GD1 24:1

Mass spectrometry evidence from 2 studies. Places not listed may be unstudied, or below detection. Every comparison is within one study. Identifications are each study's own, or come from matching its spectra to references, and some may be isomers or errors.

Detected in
* epididymal adipose tissue (Mus musculus) — 1 study
* cerebral cortex (Mus musculus) — 1 study
* skeletal muscle (Mus musculus) — 1 study